DUSP15 (Dual specificity protein phosphatase 15) in Homo sapiens

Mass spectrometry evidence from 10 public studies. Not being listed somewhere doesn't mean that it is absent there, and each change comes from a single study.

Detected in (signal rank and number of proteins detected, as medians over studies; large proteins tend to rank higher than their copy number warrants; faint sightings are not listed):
  COR-L24 cells  #1900 of 8500 (1 study)
  brainstem  #1400 of 4000 (1 study)
  sperm  #3300 of 6800 (2 studies, 2500 to 4100)
  white matter  #3900 of 6900 (1 study)
  leukemic stem/progenitor cells  #5200 of 7800 (1 study)
  mobilized peripheral blood CD34+ cells  #5600 of 8300 (1 study)
  Merkel cell carcinoma xenograft tumor (Homo sapiens with Mus musculus)  #6800 of 11000 (1 study)

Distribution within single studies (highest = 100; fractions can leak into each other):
  COR-L24 cells 100

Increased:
  day 4 vs day 0 of neuronal differentiation [H9 human embryonic stem cells differentiating into induced neurons by NGN2 induction]: 2.1× (n=2)
  day 6 vs day 0 of neuronal differentiation [H9 human embryonic stem cells differentiating into induced neurons by NGN2 induction]: 2.2× (n=2)
  day 8 vs day 0 of neuronal differentiation [H9 human embryonic stem cells differentiating into induced neurons by NGN2 induction]: 2.5× (n=2)
  day 10 vs day 0 of neuronal differentiation [H9 human embryonic stem cells differentiating into induced neurons by NGN2 induction]: 2.8× (n=2)
  day 12 vs day 0 of neuronal differentiation [H9 human embryonic stem cells differentiating into induced neurons by NGN2 induction]: 3× (n=2)
  DOT1L inhibitor vs DMSO [human SU-DHL-6 diffuse large B cell lymphoma cells]: 1.6× (n=4)
  EZH2 inhibitor vs DMSO [human SU-DHL-6 diffuse large B cell lymphoma cells]: 1.8× (n=4)
  DOT1L inhibitor plus EZH2 inhibitor vs DMSO [human SU-DHL-6 diffuse large B cell lymphoma cells]: 2.4× (n=4)

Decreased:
  H2O2 (60 min) vs untreated [chromatin fraction of human U2OS cells]: 1.5× (n=4)